Title: SWE1, Mitosis inhibitor protein kinase SWE1 in Saccharomyces cerevisiae

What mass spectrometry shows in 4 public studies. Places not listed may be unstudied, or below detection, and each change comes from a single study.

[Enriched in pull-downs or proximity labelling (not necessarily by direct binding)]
- anti-GFP pull-downs from rapamycin-treated Saccharomyces cerevisiae cells | eGFP-Atg8 pull-down (Ede1 AIM mutant) vs untagged control | 3.4x (n=4)
- anti-GFP pull-downs from rapamycin-treated Saccharomyces cerevisiae cells | eGFP-Atg8 pull-down vs untagged control | quantified only in eGFP-Atg8 bait (n=4)

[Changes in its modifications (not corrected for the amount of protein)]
- S136 phosphorylation (P32944): Saccharomyces cerevisiae wild-type cells grown in synthetic dextrose complete medium | nitrogen starvation vs exponential growth, wild type | 2.7x lower (n=6)
- S215 phosphorylation (P32944): Saccharomyces cerevisiae wild-type cells grown in synthetic dextrose complete medium | nitrogen starvation vs exponential growth, wild type | 2.1x lower (n=6)
- S263 phosphorylation (P32944): Saccharomyces cerevisiae wild-type cells grown in synthetic dextrose complete medium | nitrogen starvation vs exponential growth, wild type | 1.6x lower (n=6)
- S379 phosphorylation (P32944): Saccharomyces cerevisiae cells grown in synthetic dextrose complete medium | rim15 deletion vs wild type, both treated with rapamycin for 1 h | 2.5x lower (n=3)
- T196 phosphorylation (P32944): Saccharomyces cerevisiae wild-type cells grown in synthetic dextrose complete medium | nitrogen starvation vs exponential growth, wild type | 2.6x lower (n=6)
- T367 and/or T373 phosphorylation (P32944): Saccharomyces cerevisiae cells grown in SD medium | heat shock vs exponential growth, both untreated | quantified only in exponential untreated (n=3)
- T45 phosphorylation (P32944): Saccharomyces cerevisiae wild-type cells grown in synthetic dextrose complete medium | nitrogen starvation vs exponential growth, wild type | 1.7x lower (n=6)